== Tc00.1047053509151.140, 60S ribosomal protein L23a, putative in Trypanosoma cruzi ==

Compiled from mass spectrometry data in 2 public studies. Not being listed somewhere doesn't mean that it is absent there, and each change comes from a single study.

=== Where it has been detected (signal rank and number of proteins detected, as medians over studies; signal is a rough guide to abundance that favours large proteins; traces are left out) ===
• cultured cells — #140 of 1900 (1 study)
• cultured cells — #160 of 1900 (1 study)
• amastigotes — #270 of 4700 (1 study)
• trypomastigotes — #640 of 3400 (1 study)
• epimastigotes — #2400 of 7500 (1 study)